Rattus norvegicus Prostate tumor-overexpressed gene 1 protein homolog (Ptov1) [Q5U2W6]

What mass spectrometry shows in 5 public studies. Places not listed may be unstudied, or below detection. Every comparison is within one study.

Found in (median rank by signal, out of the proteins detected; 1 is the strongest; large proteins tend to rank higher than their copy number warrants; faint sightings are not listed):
- INS-1E cells | #2800 of 10000 (1 study)
- ovary | #1300 of 2300 (1 study)
- INS-1 832/13 cells | #2100 of 3200 (1 study)
- cultured neuronal cells | #3900 of 6300 (1 study)
- heart primordium | #4600 of 7200 (1 study)
- primitive heart tube | #4800 of 7100 (1 study)

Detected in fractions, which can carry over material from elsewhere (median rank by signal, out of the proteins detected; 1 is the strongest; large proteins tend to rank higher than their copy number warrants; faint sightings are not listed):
- INS-1E cells, nucleus | #1600 of 9300 (1 study)
- INS-1E cells, membranes | #2200 of 9300 (1 study)

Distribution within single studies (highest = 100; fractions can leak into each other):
- fractions of INS-1E cells: nucleus 100, membranes 56, whole 43, cytoplasm 34

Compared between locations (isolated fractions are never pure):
- cytoplasm vs total lysate — Rattus norvegicus INS-1E cells — 1.6× lower (n=3)
- nucleus vs total lysate — Rattus norvegicus INS-1E cells — 2.2× higher (n=3)